Title: LOC542328, H(+)-exporting diphosphatase in Zea mays [A0A1D6H2R4]

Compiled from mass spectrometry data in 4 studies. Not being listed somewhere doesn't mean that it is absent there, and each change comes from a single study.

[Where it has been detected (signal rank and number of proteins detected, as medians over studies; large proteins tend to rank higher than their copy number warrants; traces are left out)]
  root	no. 340 of 1000 (2 studies, 38 to 640)
  leaf	no. 1000 of 1500 (3 studies, 110 to 1000)

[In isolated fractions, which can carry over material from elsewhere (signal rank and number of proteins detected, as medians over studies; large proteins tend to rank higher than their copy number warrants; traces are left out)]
  leaf, depleted of abundant proteins	no. 610 of 2100 (1 study)

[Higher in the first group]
  leaves of popcorn maize seedlings of the osmotic-tolerant inbred line 1824-2; PEG osmotic stress vs control in tolerant line: 1.5× (n=3)

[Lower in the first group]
  leaves of popcorn maize seedlings of the osmotic-sensitive inbred line 1877-3; PEG osmotic stress vs control in sensitive line: quantified only in Sensitive control (n=3)